Protein content of human HepG2 liver cancer cells (1 to 374 of 6732)

HepG2 is a widely used human liver cancer cell line, derived from a hepatoblastoma, that retains many hepatocyte functions including secretion of plasma proteins. Whole-cell lysates of untreated cells were digested with trypsin and measured by label-free data-independent acquisition using a spectral library built from liver cancer cell lines and tumours.

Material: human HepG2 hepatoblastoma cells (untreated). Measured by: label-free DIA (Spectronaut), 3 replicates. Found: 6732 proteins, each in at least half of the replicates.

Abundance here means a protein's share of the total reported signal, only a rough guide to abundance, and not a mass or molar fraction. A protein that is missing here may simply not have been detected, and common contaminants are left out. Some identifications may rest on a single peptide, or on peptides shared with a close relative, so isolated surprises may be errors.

Histone H2B type 1-K (H2BC12/H2BC12L/H2BC5/…) [O60814] | 40000 ppm
Actin, cytoplasmic 1 (ACTB) [P60709] | 30000 ppm
Histone H4 (H4C1) [P62805] | 14000 ppm
60 kDa heat shock protein, mitochondrial (HSPD1) [P10809] | 12000 ppm
Beta-actin-like protein 2 (ACTBL2) [Q562R1] | 12000 ppm
Tubulin alpha-1B chain (TUBA1B) [P68363] | 11000 ppm
Histone H2A type 1 (H2AC11/H2AC7/H2AC20/…) [P0C0S8] | 11000 ppm
Keratin, type II cytoskeletal 8 (KRT8) [P05787] | 10000 ppm
Dehydrogenase/reductase SDR family member 2, mitochondrial (DHRS2) [Q13268] | 9100 ppm
Elongation factor 1-alpha 1 (EEF1A1) [P68104] | 8300 ppm
Endoplasmic reticulum chaperone BiP (HSPA5) [P11021] | 7800 ppm
Endoplasmin (HSP90B1) [P14625] | 7700 ppm
Heat shock protein HSP 90-beta (HSP90AB1) [P08238] | 7200 ppm
Alpha-enolase (ENO1) [P06733] | 6700 ppm
Heterogeneous nuclear ribonucleoprotein K (HNRNPK) [P61978] | 6600 ppm
Protein disulfide-isomerase (P4HB) [P07237] | 6400 ppm
ATP synthase F(1) complex subunit alpha, mitochondrial (ATP5F1A) [P25705] | 6300 ppm
Protein disulfide-isomerase A6 (PDIA6) [Q15084] | 6300 ppm
Glyceraldehyde-3-phosphate dehydrogenase (GAPDH) [P04406] | 6200 ppm
Prothymosin alpha (PTMA) [P06454] | 5600 ppm
Tubulin beta-4B chain (TUBB4B) [P68371] | 4900 ppm
Fructose-bisphosphate aldolase A (ALDOA) [P04075] | 4200 ppm
Histone H2B type 1-J (H2BC11/H2BC17/H2BC3/…) [P06899] | 4200 ppm
Heat shock cognate 71 kDa protein (HSPA8) [P11142] | 4000 ppm
Nucleophosmin (NPM1) [P06748] | 3700 ppm
Glutamate dehydrogenase 1, mitochondrial (GLUD1) [P00367] | 3700 ppm
ATP synthase F(1) complex subunit beta, mitochondrial (ATP5F1B) [P06576] | 3600 ppm
Peroxiredoxin-1 (PRDX1) [Q06830] | 3600 ppm
Protein disulfide-isomerase A3 (PDIA3) [P30101] | 3600 ppm
Calreticulin (CALR) [P27797] | 3600 ppm
Malate dehydrogenase, mitochondrial (MDH2) [P40926] | 3600 ppm
Heterogeneous nuclear ribonucleoproteins A2/B1 (HNRNPA2B1) [P22626] | 3500 ppm
Thioredoxin-dependent peroxide reductase, mitochondrial (PRDX3) [P30048] | 3500 ppm
L-lactate dehydrogenase A chain (LDHA) [P00338] | 3300 ppm
10 kDa heat shock protein, mitochondrial (HSPE1) [P61604] | 3100 ppm
Elongation factor Tu, mitochondrial (TUFM) [P49411] | 3000 ppm
Aldo-keto reductase family 1 member C1 (AKR1C1) [Q04828] | 3000 ppm
Keratin, type I cytoskeletal 18 (KRT18) [P05783] | 3000 ppm
Heterogeneous nuclear ribonucleoproteins C1/C2 (HNRNPC) [P07910] | 2900 ppm
Phosphoglycerate kinase 1 (PGK1) [P00558] | 2900 ppm
Basigin (BSG) [P35613] | 2800 ppm
Protein disulfide-isomerase A4 (PDIA4) [P13667] | 2800 ppm
Sodium/potassium-transporting ATPase subunit alpha-1 (ATP1A1) [P05023] | 2800 ppm
Nucleolin (NCL) [P19338] | 2700 ppm
Heterogeneous nuclear ribonucleoprotein U (HNRNPU) [Q00839] | 2500 ppm
Triosephosphate isomerase (TPI1) [P60174] | 2500 ppm
Stress-70 protein, mitochondrial (HSPA9) [P38646] | 2400 ppm
Small nuclear ribonucleoprotein Sm D3 (SNRPD3) [P62318] | 2400 ppm
Solute carrier family 2, facilitated glucose transporter member 1 (SLC2A1) [P11166] | 2300 ppm
Heterogeneous nuclear ribonucleoprotein A1 (HNRNPA1) [P09651] | 2300 ppm
Neurofilament medium polypeptide (NEFM) [P07197] | 2300 ppm
Ubiquitin-ribosomal protein eS31 fusion protein (RPS27A) [P62979] | 2300 ppm
Heat shock 70 kDa protein 1A (HSPA1A/HSPA1B) [P0DMV8] | 2200 ppm
ADP/ATP translocase 2 (SLC25A5) [P05141] | 2200 ppm
Actin, cytoplasmic 2 (ACTG1) [P63261] | 2200 ppm
Heterogeneous nuclear ribonucleoprotein D0 (HNRNPD) [Q14103] | 2100 ppm
Heterogeneous nuclear ribonucleoprotein A3 (HNRNPA3) [P51991] | 2100 ppm
ADP/ATP translocase 3 (SLC25A6) [P12236] | 2100 ppm
Prohibitin 1 (PHB1) [P35232] | 2100 ppm
Interferon-induced protein with tetratricopeptide repeats 3 (IFIT3) [O14879] | 2100 ppm
Profilin-1 (PFN1) [P07737] | 2000 ppm
Tubulin beta chain (TUBB) [P07437] | 2000 ppm
Peptidyl-prolyl cis-trans isomerase B (PPIB) [P23284] | 2000 ppm
Microsomal glutathione S-transferase 2 (MGST2) [Q99735] | 2000 ppm
Keratin, type I cytoskeletal 19 (KRT19) [P08727] | 1900 ppm
Thioredoxin domain-containing protein 5 (TXNDC5) [Q8NBS9] | 1900 ppm
Spliceosome RNA helicase DDX39B (DDX39B) [Q13838] | 1800 ppm
Pyruvate kinase PKM (PKM) [P14618] | 1800 ppm
Serine/arginine-rich splicing factor 1 (SRSF1) [Q07955] | 1800 ppm
Alpha-actinin-1 (ACTN1) [P12814] | 1800 ppm
Cytochrome c oxidase subunit 2 (MT-CO2) [P00403] | 1700 ppm
Phosphatidylethanolamine-binding protein 1 (PEBP1) [P30086] | 1700 ppm
Liver carboxylesterase 1 (CES1) [P23141] | 1700 ppm
GTP-binding nuclear protein Ran (RAN) [P62826] | 1700 ppm
UDP-glucose 6-dehydrogenase (UGDH) [O60701] | 1700 ppm
Putative E3 ubiquitin-protein ligase UNKL (UNKL) [Q9H9P5] | 1700 ppm
Tubulin beta-2A chain (TUBB2A) [Q13885] | 1700 ppm
Leucine-rich repeat-containing protein 59 (LRRC59) [Q96AG4] | 1700 ppm
Dolichyl-diphosphooligosaccharide--protein glycosyltransferase 48 kDa subunit (DDOST) [P39656] | 1700 ppm
Putative heat shock protein HSP 90-beta 2 (HSP90AB2P) [Q58FF8] | 1700 ppm
Histone H2A.Z (H2AZ1/H2AZ2) [P0C0S5] | 1600 ppm
Nucleoside diphosphate kinase B (NME2) [P22392] | 1600 ppm
Large ribosomal subunit protein uL5 (RPL11) [P62913] | 1600 ppm
Prolyl 4-hydroxylase subunit alpha-1 (P4HA1) [P13674] | 1500 ppm
Cytoskeleton-associated protein 4 (CKAP4) [Q07065] | 1500 ppm
Prelamin-A/C (LMNA) [P02545] | 1500 ppm
X-ray repair cross-complementing protein 5 (XRCC5) [P13010] | 1500 ppm
Sodium/potassium-transporting ATPase subunit beta-1 (ATP1B1) [P05026] | 1500 ppm
Adipocyte plasma membrane-associated protein (APMAP) [Q9HDC9] | 1400 ppm
Small ribosomal subunit protein uS3 (RPS3) [P23396] | 1400 ppm
Dolichyl-diphosphooligosaccharide--protein glycosyltransferase subunit 1 (RPN1) [P04843] | 1400 ppm
Large ribosomal subunit protein uL15 (RPL27A) [P46776] | 1400 ppm
Non-selective voltage-gated ion channel VDAC1 (VDAC1) [P21796] | 1400 ppm
Small ribosomal subunit protein uS2 (RPSA) [P08865] | 1400 ppm
Calnexin (CANX) [P27824] | 1400 ppm
X-ray repair cross-complementing protein 6 (XRCC6) [P12956] | 1400 ppm
Elongation factor 2 (EEF2) [P13639] | 1300 ppm
Glutamine--fructose-6-phosphate aminotransferase [isomerizing] 2 (GFPT2) [O94808] | 1300 ppm
Short/branched chain specific acyl-CoA dehydrogenase, mitochondrial (ACADSB) [P45954] | 1300 ppm
Complement component 1 Q subcomponent-binding protein, mitochondrial (C1QBP) [Q07021] | 1300 ppm
Heterogeneous nuclear ribonucleoprotein H (HNRNPH1) [P31943] | 1300 ppm
Mannosyl-oligosaccharide glucosidase (MOGS) [Q13724] | 1300 ppm
Katanin p60 ATPase-containing subunit A-like 2 (KATNAL2) [Q8IYT4] | 1200 ppm
Non-selective voltage-gated ion channel VDAC2 (VDAC2) [P45880] | 1200 ppm
Heterogeneous nuclear ribonucleoprotein M (HNRNPM) [P52272] | 1200 ppm
Macrophage migration inhibitory factor (MIF) [P14174] | 1200 ppm
Probable ATP-dependent RNA helicase DDX17 (DDX17) [Q92841] | 1200 ppm
Acidic leucine-rich nuclear phosphoprotein 32 family member A (ANP32A) [P39687] | 1200 ppm
E3 ubiquitin-protein ligase TRIM4 (TRIM4) [Q9C037] | 1200 ppm
Pyruvate dehydrogenase E1 component subunit alpha, somatic form, mitochondrial (PDHA1) [P08559] | 1200 ppm
Ubiquitin-like FUBI-ribosomal protein eS30 fusion protein (FAU) [P62861] | 1200 ppm
Isocitrate dehydrogenase [NADP], mitochondrial (IDH2) [P48735] | 1200 ppm
Prohibitin-2 (PHB2) [Q99623] | 1200 ppm
Cytochrome b-c1 complex subunit 1, mitochondrial (UQCRC1) [P31930] | 1200 ppm
Phosphoenolpyruvate carboxykinase [GTP], mitochondrial (PCK2) [Q16822] | 1200 ppm
Echinoderm microtubule-associated protein-like 4 (EML4) [Q9HC35] | 1200 ppm
Calumenin (CALU) [O43852] | 1100 ppm
T-complex protein 1 subunit gamma (CCT3) [P49368] | 1100 ppm
Large ribosomal subunit protein P2 (RPLP2) [P05387] | 1100 ppm
Translocon-associated protein subunit alpha (SSR1) [P43307] | 1100 ppm
Transitional endoplasmic reticulum ATPase (VCP) [P55072] | 1100 ppm
Electron transfer flavoprotein subunit beta (ETFB) [P38117] | 1100 ppm
Pyruvate kinase PKLR (PKLR) [P30613] | 1100 ppm
Large ribosomal subunit protein eL22 (RPL22) [P35268] | 1100 ppm
Long-chain-fatty-acid--CoA ligase 4 (ACSL4) [O60488] | 1100 ppm
Protein S100-P (S100P) [P25815] | 1100 ppm
Superoxide dismutase [Mn], mitochondrial (SOD2) [P04179] | 1100 ppm
Delta-1-pyrroline-5-carboxylate synthase (ALDH18A1) [P54886] | 1100 ppm
Dolichyl-diphosphooligosaccharide--protein glycosyltransferase subunit 2 (RPN2) [P04844] | 1100 ppm
Citrate synthase, mitochondrial (CS) [O75390] | 1100 ppm
Polypyrimidine tract-binding protein 1 (PTBP1) [P26599] | 1100 ppm
Peptidyl-prolyl cis-trans isomerase A (PPIA) [P62937] | 1100 ppm
Large ribosomal subunit protein uL10 (RPLP0) [P05388] | 1000 ppm
Heat shock protein HSP 90-alpha (HSP90AA1) [P07900] | 1000 ppm
Chloride intracellular channel protein 1 (CLIC1) [O00299] | 1000 ppm
Spectrin beta chain, non-erythrocytic 1 (SPTBN1) [Q01082] | 1000 ppm
Cofilin-1 (CFL1) [P23528] | 1000 ppm
Isocitrate dehydrogenase [NADP] cytoplasmic (IDH1) [O75874] | 1000 ppm
Interleukin enhancer-binding factor 2 (ILF2) [Q12905] | 1000 ppm
Small ribosomal subunit protein uS8 (RPS15A) [P62244] | 1000 ppm
Ras-related protein Rab-1B (RAB1B) [Q9H0U4] | 1000 ppm
Signal peptide peptidase (HM13) [Q8TCT9] | 1000 ppm
Large ribosomal subunit protein eL30 (RPL30) [P62888] | 980 ppm
Small ribosomal subunit protein uS13 (RPS18) [P62269] | 980 ppm
Transketolase (TKT) [P29401] | 980 ppm
Mechanosensitive cation channel TMEM63B (TMEM63B) [Q5T3F8] | 970 ppm
Polyadenylate-binding protein 2 (PABPN1) [Q86U42] | 970 ppm
Histone H3-7 (H3-7) [Q5TEC6] | 970 ppm
Phosphoglycerate mutase 1 (PGAM1) [P18669] | 960 ppm
Protein SET (SET) [Q01105] | 960 ppm
Solute carrier family 2, facilitated glucose transporter member 3 (SLC2A3) [P11169] | 950 ppm
Annexin A5 (ANXA5) [P08758] | 950 ppm
Trifunctional enzyme subunit alpha, mitochondrial (HADHA) [P40939] | 940 ppm
Large ribosomal subunit protein uL11 (RPL12) [P30050] | 940 ppm
Glutamyl aminopeptidase (ENPEP) [Q07075] | 940 ppm, detected in 2 of 3
Small ribosomal subunit protein uS11 (RPS14) [P62263] | 940 ppm
Vam6/Vps39-like protein (VPS39) [Q96JC1] | 930 ppm
T-complex protein 1 subunit beta (CCT2) [P78371] | 930 ppm
Splicing factor, proline- and glutamine-rich (SFPQ) [P23246] | 920 ppm
Electron transfer flavoprotein subunit alpha, mitochondrial (ETFA) [P13804] | 910 ppm
Glucosidase 2 subunit beta (PRKCSH) [P14314] | 910 ppm
ATP synthase F(0) complex subunit f, mitochondrial (ATP5MF) [P56134] | 910 ppm
Small ribosomal subunit protein eS25 (RPS25) [P62851] | 900 ppm
Heterogeneous nuclear ribonucleoprotein R (HNRNPR) [O43390] | 900 ppm
T-complex protein 1 subunit alpha (TCP1) [P17987] | 890 ppm
Peroxiredoxin-4 (PRDX4) [Q13162] | 880 ppm
ATP-dependent RNA helicase A (DHX9) [Q08211] | 880 ppm
ADP-ribosylation factor 3 (ARF3) [P61204] | 880 ppm
Transcription intermediary factor 1-beta (TRIM28) [Q13263] | 880 ppm
RNA-binding protein 25 (RBM25) [P49756] | 870 ppm
Peroxiredoxin-6 (PRDX6) [P30041] | 860 ppm
Clathrin heavy chain 1 (CLTC) [Q00610] | 850 ppm
Small ribosomal subunit protein eS8 (RPS8) [P62241] | 850 ppm
RNA 2'-O-methyltransferase FBLL1 (FBLL1) [A6NHQ2] | 850 ppm
Cathepsin D (CTSD) [P07339] | 850 ppm
Glucose-6-phosphate isomerase (GPI) [P06744] | 850 ppm
Cathepsin B (CTSB) [P07858] | 850 ppm
Pyrroline-5-carboxylate reductase 1, mitochondrial (PYCR1) [P32322] | 840 ppm
Delta-1-pyrroline-5-carboxylate dehydrogenase, mitochondrial (ALDH4A1) [P30038] | 840 ppm
DNA-dependent protein kinase catalytic subunit (PRKDC) [P78527] | 830 ppm
Small ribosomal subunit protein RACK1 (RACK1) [P63244] | 830 ppm
Pyrroline-5-carboxylate reductase 2 (PYCR2) [Q96C36] | 830 ppm
Protein ERGIC-53 (LMAN1) [P49257] | 820 ppm
Small ribosomal subunit protein eS6 (RPS6) [P62753] | 820 ppm
Eukaryotic translation initiation factor 5A-1 (EIF5A) [P63241] | 810 ppm
DNA repair nuclease/redox regulator APEX1 (APEX1) [P27695] | 810 ppm
T-complex protein 1 subunit zeta-2 (CCT6B) [Q92526] | 810 ppm
Peroxiredoxin-2 (PRDX2) [P32119] | 800 ppm
Insulin-like growth factor 2 mRNA-binding protein 1 (IGF2BP1) [Q9NZI8] | 800 ppm
ATP synthase F(0) complex subunit g, mitochondrial (ATP5MG) [O75964] | 800 ppm
NADH-cytochrome b5 reductase 3 (CYB5R3) [P00387] | 800 ppm
Heat shock protein 75 kDa, mitochondrial (TRAP1) [Q12931] | 780 ppm
Large ribosomal subunit protein uL6 (RPL9) [P32969] | 780 ppm
rRNA 2'-O-methyltransferase fibrillarin (FBL) [P22087] | 780 ppm
Vigilin (HDLBP) [Q00341] | 770 ppm
Polyadenylate-binding protein 1 (PABPC1) [P11940] | 770 ppm
Elongation factor 1-alpha 2 (EEF1A2) [Q05639] | 770 ppm
Intercellular adhesion molecule 1 (ICAM1) [P05362] | 760 ppm
Ras-related protein Rab-6B (RAB6B) [Q9NRW1] | 760 ppm
Probable ATP-dependent RNA helicase DDX49 (DDX49) [Q9Y6V7] | 760 ppm
Aldehyde dehydrogenase 1A1 (ALDH1A1) [P00352] | 760 ppm
Pyruvate dehydrogenase E1 component subunit beta, mitochondrial (PDHB) [P11177] | 760 ppm
Serine hydroxymethyltransferase, mitochondrial (SHMT2) [P34897] | 750 ppm
Eukaryotic initiation factor 4A-I (EIF4A1) [P60842] | 750 ppm
14-3-3 protein beta/alpha (YWHAB) [P31946] | 750 ppm
Interleukin enhancer-binding factor 3 (ILF3) [Q12906] | 750 ppm
Peroxisomal multifunctional enzyme type 2 (HSD17B4) [P51659] | 740 ppm
ERO1-like protein alpha (ERO1A) [Q96HE7] | 740 ppm
RNA-binding protein FUS (FUS) [P35637] | 740 ppm
Creatine kinase B-type (CKB) [P12277] | 740 ppm
Malate dehydrogenase, cytoplasmic (MDH1) [P40925] | 740 ppm
Dolichyl-diphosphooligosaccharide--protein glycosyltransferase subunit STT3A (STT3A) [P46977] | 740 ppm
ATP synthase peripheral stalk subunit OSCP, mitochondrial (ATP5PO) [P48047] | 730 ppm
Large ribosomal subunit protein uL14 (RPL23) [P62829] | 730 ppm
Stonin-2 (STON2) [Q8WXE9] | 730 ppm
Trifunctional enzyme subunit beta, mitochondrial (HADHB) [P55084] | 720 ppm
Alcohol dehydrogenase class-3 (ADH5) [P11766] | 720 ppm
Lamin-B1 (LMNB1) [P20700] | 710 ppm
Tubulin alpha-1C chain (TUBA1C) [Q9BQE3] | 710 ppm
Monocarboxylate transporter 4 (SLC16A3) [O15427] | 710 ppm
Synaptotagmin-11 (SYT11) [Q9BT88] | 700 ppm
HIG1 domain family member 1A, mitochondrial (HIGD1A) [Q9Y241] | 700 ppm
Proteasome subunit alpha type-1 (PSMA1) [P25786] | 700 ppm
Y-box-binding protein 1 (YBX1) [P67809] | 700 ppm
NADPH--cytochrome P450 reductase (POR) [P16435] | 700 ppm
Alpha-actinin-4 (ACTN4) [O43707] | 700 ppm
Enoyl-CoA hydratase, mitochondrial (ECHS1) [P30084] | 690 ppm
Small ribosomal subunit protein eS19 (RPS19) [P39019] | 690 ppm
KH domain-containing, RNA-binding, signal transduction-associated protein 1 (KHDRBS1) [Q07666] | 690 ppm
Bifunctional purine biosynthesis protein ATIC (ATIC) [P31939] | 680 ppm
Small ribosomal subunit protein uS7 (RPS5) [P46782] | 680 ppm
Mitochondrial import receptor subunit TOM22 homolog (TOMM22) [Q9NS69] | 680 ppm
Glutathione reductase, mitochondrial (GSR) [P00390] | 670 ppm
Dolichyl-diphosphooligosaccharide--protein glycosyltransferase subunit DAD1 (DAD1) [P61803] | 670 ppm
S-phase kinase-associated protein 1 (SKP1) [P63208] | 670 ppm
Cadherin EGF LAG seven-pass G-type receptor 2 (CELSR2) [Q9HCU4] | 660 ppm
Splicing factor 3B subunit 3 (SF3B3) [Q15393] | 660 ppm
Calmodulin-1 (CALM1/CALM2/CALM3) [P0DP23] | 660 ppm
Cytochrome b5 type B (CYB5B) [O43169] | 660 ppm
Tropomyosin alpha-3 chain (TPM3) [P06753] | 660 ppm
T-complex protein 1 subunit theta (CCT8) [P50990] | 660 ppm
Histone H1.2 (H1-2) [P16403] | 660 ppm
Poly(rC)-binding protein 2 (PCBP2) [Q15366] | 650 ppm
Splicing factor 3B subunit 1 (SF3B1) [O75533] | 650 ppm
Quinone oxidoreductase (CRYZ) [Q08257] | 650 ppm
D-3-phosphoglycerate dehydrogenase (PHGDH) [O43175] | 650 ppm
Elongation factor 1-delta (EEF1D) [P29692] | 640 ppm
Surfeit locus protein 4 (SURF4) [O15260] | 640 ppm
Serine/arginine-rich splicing factor 3 (SRSF3) [P84103] | 640 ppm
Staphylococcal nuclease domain-containing protein 1 (SND1) [Q7KZF4] | 640 ppm
Eukaryotic initiation factor 4A-III (EIF4A3) [P38919] | 640 ppm
Peptidyl-prolyl cis-trans isomerase FKBP10 (FKBP10) [Q96AY3] | 640 ppm
Filamin-B (FLNB) [O75369] | 630 ppm
Aspartate aminotransferase, mitochondrial (GOT2) [P00505] | 630 ppm
14-3-3 protein epsilon (YWHAE) [P62258] | 630 ppm
Fatty acid synthase (FASN) [P49327] | 630 ppm
Poly(rC)-binding protein 1 (PCBP1) [Q15365] | 630 ppm
Glutathione S-transferase omega-1 (GSTO1) [P78417] | 620 ppm
Large ribosomal subunit protein eL6 (RPL6) [Q02878] | 620 ppm
Small ribosomal subunit protein eS4, X isoform (RPS4X) [P62701] | 620 ppm
Bifunctional phosphoribosylaminoimidazole carboxylase/phosphoribosylaminoimidazole succinocarboxamide synthetase (PAICS) [P22234] | 620 ppm
Small ribosomal subunit protein eS7 (RPS7) [P62081] | 610 ppm
Small ribosomal subunit protein eS17 (RPS17) [P08708] | 610 ppm
Splicing factor 3B subunit 2 (SF3B2) [Q13435] | 610 ppm
T-complex protein 1 subunit delta (CCT4) [P50991] | 600 ppm
NADPH:adrenodoxin oxidoreductase, mitochondrial (FDXR) [P22570] | 600 ppm
U2 small nuclear ribonucleoprotein A' (SNRPA1) [P09661] | 600 ppm
Small ribosomal subunit protein uS5 (RPS2) [P15880] | 600 ppm
Peroxiredoxin-5, mitochondrial (PRDX5) [P30044] | 600 ppm
FACT complex subunit SSRP1 (SSRP1) [Q08945] | 600 ppm
Neutral alpha-glucosidase AB (GANAB) [Q14697] | 590 ppm
RNA-binding protein Raly (RALY) [Q9UKM9] | 590 ppm
Actin, aortic smooth muscle (ACTA2) [P62736] | 580 ppm
Translocon-associated protein subunit delta (SSR4) [P51571] | 580 ppm
ATP synthase F(1) complex subunit gamma, mitochondrial (ATP5F1C) [P36542] | 580 ppm
Splicing factor U2AF 65 kDa subunit (U2AF2) [P26368] | 580 ppm
NHP2-like protein 1 (SNU13) [P55769] | 580 ppm
Large ribosomal subunit protein uL4 (RPL4) [P36578] | 580 ppm
Elongation factor 1-gamma (EEF1G) [P26641] | 580 ppm
Matrin-3 (MATR3) [P43243] | 580 ppm
Ribosome-binding protein 1 (RRBP1) [Q9P2E9] | 570 ppm
Procollagen-lysine,2-oxoglutarate 5-dioxygenase 2 (PLOD2) [O00469] | 570 ppm
Squalene synthase (FDFT1) [P37268] | 560 ppm
Fructose-bisphosphate aldolase C (ALDOC) [P09972] | 560 ppm
Calpain-5 (CAPN5) [O15484] | 560 ppm
Adenylyl cyclase-associated protein 1 (CAP1) [Q01518] | 560 ppm
Exostosin-like 3 (EXTL3) [O43909] | 560 ppm
Leucine-rich PPR motif-containing protein, mitochondrial (LRPPRC) [P42704] | 560 ppm
Far upstream element-binding protein 2 (KHSRP) [Q92945] | 560 ppm
Proteasome activator complex subunit 1 (PSME1) [Q06323] | 560 ppm
Large ribosomal subunit protein P1 (RPLP1) [P05386] | 560 ppm
Aspartyl/asparaginyl beta-hydroxylase (ASPH) [Q12797] | 560 ppm
Villin-1 (VIL1) [P09327] | 560 ppm
Annexin A4 (ANXA4) [P09525] | 560 ppm
Small nuclear ribonucleoprotein Sm D2 (SNRPD2) [P62316] | 550 ppm
Catechol O-methyltransferase (COMT) [P21964] | 550 ppm
Delta(24)-sterol reductase (DHCR24) [Q15392] | 550 ppm
Aldehyde dehydrogenase X, mitochondrial (ALDH1B1) [P30837] | 550 ppm
Succinate dehydrogenase [ubiquinone] flavoprotein subunit, mitochondrial (SDHA) [P31040] | 550 ppm
Hypoxia up-regulated protein 1 (HYOU1) [Q9Y4L1] | 540 ppm
Acetyl-CoA acetyltransferase, mitochondrial (ACAT1) [P24752] | 540 ppm
Cytochrome b-c1 complex subunit 2, mitochondrial (UQCRC2) [P22695] | 540 ppm
Pre-mRNA-processing factor 19 (PRPF19) [Q9UMS4] | 530 ppm
Transformer-2 protein homolog beta (TRA2B) [P62995] | 530 ppm
Nascent polypeptide-associated complex subunit alpha, muscle-specific form (NACA) [E9PAV3] | 530 ppm
Protein diaphanous homolog 1 (DIAPH1) [O60610] | 530 ppm
Amino acid transporter heavy chain SLC3A2 (SLC3A2) [P08195] | 530 ppm
Eukaryotic translation initiation factor 6 (EIF6) [P56537] | 530 ppm
Cytochrome b5 (CYB5A) [P00167] | 530 ppm
L-xylulose reductase (DCXR) [Q7Z4W1] | 520 ppm
Small ribosomal subunit protein eS1 (RPS3A) [P61247] | 520 ppm
Sarcoplasmic/endoplasmic reticulum calcium ATPase 2 (ATP2A2) [P16615] | 520 ppm
Ras-related protein Rab-7a (RAB7A) [P51149] | 520 ppm
Pituitary tumor-transforming gene 1 protein-interacting protein (PTTG1IP) [P53801] | 520 ppm
Activated RNA polymerase II transcriptional coactivator p15 (SUB1) [P53999] | 520 ppm
Delta(3,5)-Delta(2,4)-dienoyl-CoA isomerase, mitochondrial (ECH1) [Q13011] | 510 ppm
Non-selective voltage-gated ion channel VDAC3 (VDAC3) [Q9Y277] | 510 ppm
Dihydrolipoyllysine-residue succinyltransferase component of 2-oxoglutarate dehydrogenase complex, mitochondrial (DLST) [P36957] | 510 ppm
Elongation factor 1-beta (EEF1B2) [P24534] | 500 ppm
Enhancer of rudimentary homolog (ERH) [P84090] | 500 ppm
General transcription factor 3C polypeptide 4 (GTF3C4) [Q9UKN8] | 500 ppm
Small nuclear ribonucleoprotein-associated proteins B and B' (SNRPB/SNRPN) [P14678] | 500 ppm
E3 ubiquitin-protein ligase DZIP3 (DZIP3) [Q86Y13] | 500 ppm
Aspartate--tRNA ligase, cytoplasmic (DARS1) [P14868] | 500 ppm
Asialoglycoprotein receptor 1 (ASGR1) [P07306] | 490 ppm
Endoplasmic reticulum resident protein 29 (ERP29) [P30040] | 490 ppm
Large ribosomal subunit protein eL36 (RPL36) [Q9Y3U8] | 490 ppm
Histone H1.4 (H1-4) [P10412] | 490 ppm
Titin (TTN) [Q8WZ42] | 490 ppm
Insulin-like growth factor 2 mRNA-binding protein 3 (IGF2BP3) [O00425] | 490 ppm
Sec1 family domain-containing protein 1 (SCFD1) [Q8WVM8] | 490 ppm
Spectrin alpha chain, non-erythrocytic 1 (SPTAN1) [Q13813] | 490 ppm
Phosphoserine aminotransferase (PSAT1) [Q9Y617] | 480 ppm
Small ribosomal subunit protein eS10 (RPS10) [P46783] | 480 ppm
Hsc70-interacting protein (ST13) [P50502] | 480 ppm
Large ribosomal subunit protein eL38 (RPL38) [P63173] | 480 ppm
Nucleolar protein 58 (NOP58) [Q9Y2X3] | 480 ppm
Vesicular integral-membrane protein VIP36 (LMAN2) [Q12907] | 470 ppm
Inosine-5'-monophosphate dehydrogenase 2 (IMPDH2) [P12268] | 470 ppm
Myristoylated alanine-rich C-kinase substrate (MARCKS) [P29966] | 470 ppm
RNA-binding protein with serine-rich domain 1 (RNPS1) [Q15287] | 470 ppm
T-complex protein 1 subunit epsilon (CCT5) [P48643] | 470 ppm
Serine/arginine-rich splicing factor 9 (SRSF9) [Q13242] | 460 ppm
SERPINE1 mRNA-binding protein 1 (SERBP1) [Q8NC51] | 460 ppm
Acyl-coenzyme A thioesterase 1 (ACOT1) [Q86TX2] | 460 ppm
Small ribosomal subunit protein uS15 (RPS13) [P62277] | 460 ppm
Prostaglandin E synthase 3 (PTGES3) [Q15185] | 460 ppm
GTP:AMP phosphotransferase AK3, mitochondrial (AK3) [Q9UIJ7] | 450 ppm
Tropomyosin alpha-4 chain (TPM4) [P67936] | 450 ppm
Transforming protein RhoA (RHOA) [P61586] | 450 ppm
Lupus La protein (SSB) [P05455] | 450 ppm
Tubulin beta-8 chain (TUBB8) [Q3ZCM7] | 450 ppm
Coatomer subunit alpha (COPA) [P53621] | 450 ppm
Integrin alpha-2 (ITGA2) [P17301] | 450 ppm
14-3-3 protein zeta/delta (YWHAZ) [P63104] | 440 ppm
Alpha-aminoadipic semialdehyde dehydrogenase (ALDH7A1) [P49419] | 440 ppm
Dihydrolipoyl dehydrogenase, mitochondrial (DLD) [P09622] | 440 ppm
Cytochrome c oxidase subunit 7A2, mitochondrial (COX7A2) [P14406] | 440 ppm
Stomatin-like protein 2, mitochondrial (STOML2) [Q9UJZ1] | 440 ppm
E3 ubiquitin-protein ligase CBL-B (CBLB) [Q13191] | 440 ppm
Junctional adhesion molecule A (F11R) [Q9Y624] | 440 ppm
Vesicle-associated membrane protein-associated protein A (VAPA) [Q9P0L0] | 440 ppm
MICOS complex subunit MIC60 (IMMT) [Q16891] | 430 ppm
Mitochondrial carrier homolog 2 (MTCH2) [Q9Y6C9] | 430 ppm
Lon protease homolog, mitochondrial (LONP1) [P36776] | 430 ppm
Adenylate kinase 4, mitochondrial (AK4) [P27144] | 430 ppm
Histone deacetylase 1 (HDAC1) [Q13547] | 430 ppm
Alanine aminotransferase 2 (GPT2) [Q8TD30] | 430 ppm
Rab GDP dissociation inhibitor beta (GDI2) [P50395] | 430 ppm
4-aminobutyrate aminotransferase, mitochondrial (ABAT) [P80404] | 420 ppm
NADH dehydrogenase [ubiquinone] iron-sulfur protein 3, mitochondrial (NDUFS3) [O75489] | 420 ppm
Non-POU domain-containing octamer-binding protein (NONO) [Q15233] | 420 ppm
Large ribosomal subunit protein uL23 (RPL23A) [P62750] | 420 ppm
Guanine nucleotide-exchange factor SEC12 (PREB) [Q9HCU5] | 420 ppm

Endoplasmic reticulum chaperones and folding enzymes are prominent (HSPA5, HSP90B1, P4HB, PDIA3, PDIA4, PDIA6, calreticulin), in line with the strong secretory activity of these hepatocyte-like cells. Mitochondrial proteins such as HSPD1, ATP synthase subunits, GLUD1 and MDH2 also rank high, alongside histones and the epithelial keratins KRT8 and KRT18.